== 14-3-3 protein gamma (I79_007265) in Cricetulus griseus ==

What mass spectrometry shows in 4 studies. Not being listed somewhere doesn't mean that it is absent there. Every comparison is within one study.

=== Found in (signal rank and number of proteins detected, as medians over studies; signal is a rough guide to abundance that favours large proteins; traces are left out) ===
* CHO-K1 cells — #1200 of 4400 (3 studies, 920 to 1300)
* CHO-K1GS cells — #2900 of 4700 (1 study)

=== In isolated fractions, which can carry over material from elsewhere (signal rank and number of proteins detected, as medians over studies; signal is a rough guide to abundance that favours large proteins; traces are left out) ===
* CHO cells, culture medium — #350 of 1400 (1 study)